**PG 32:2**

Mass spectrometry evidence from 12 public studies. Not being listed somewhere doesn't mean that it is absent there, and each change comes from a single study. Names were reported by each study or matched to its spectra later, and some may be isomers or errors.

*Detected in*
- Huh-7 Lok cells (Homo sapiens); 2 studies
- liver (Mus musculus); 2 studies
- eggs (Aedes albopictus); 1 study
- head (Drosophila melanogaster); 1 study
- Huh7 cells (Homo sapiens); 1 study
- BT-549 cells (Homo sapiens); 1 study
- hepatocytes (Homo sapiens); 1 study
- cerebral cortex (Mus musculus); 1 study
- skeletal muscle (Mus musculus); 1 study
- kidney (Mus musculus); 1 study
- CH12 cells (Mus musculus); 1 study
- Neuro2A cells (Mus musculus); 1 study
- cultured cells (Streptococcus pyogenes); 1 study

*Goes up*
- cerebral cortex of male C57BL/6J mice | aged (112 weeks) vs young (8 weeks) | 1.5× (n=5)

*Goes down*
- human BT-549 breast cancer cells | ACSL1 siRNA vs non-targeting siRNA, both with vehicle | 1.9× (n=3)
- Streptococcus pyogenes M28PF1 cultures in THY medium | FabT mutant vs wild type, grown in THY | 2.2× (n=4)
- Streptococcus pyogenes M28PF1 cultures in THY-Tween medium | FabT mutant vs wild type, grown in THY-Tween | 2.6× (n=4)